== Helicobacter pylori Protein translocase subunit SecD (secD) ==

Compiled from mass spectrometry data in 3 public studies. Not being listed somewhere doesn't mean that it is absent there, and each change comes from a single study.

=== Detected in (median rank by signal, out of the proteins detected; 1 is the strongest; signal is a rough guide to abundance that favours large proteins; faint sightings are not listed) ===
- cultured cells | no. 410 of 1100 (3 studies, 380 to 650)

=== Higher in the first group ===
- trypsin shaving vs no trypsin, 10 min, unfixed cells [shaving supernatant of live Helicobacter pylori strain J99 cells]: quantified only in trypsin 10 min (n=4)
- trypsin shaving vs no trypsin, 20 min, unfixed cells [shaving supernatant of live Helicobacter pylori strain J99 cells]: quantified only in trypsin 20 min (n=4)
- trypsin shaving vs no trypsin, 30 min, unfixed cells [shaving supernatant of live Helicobacter pylori strain J99 cells]: quantified only in trypsin 30 min (n=4)
- trypsin shaving vs no trypsin, 10 min, PFA-fixed cells [shaving supernatant of live Helicobacter pylori strain J99 cells]: quantified only in fixed trypsin 10 (n=4); this study has 2 more such comparisons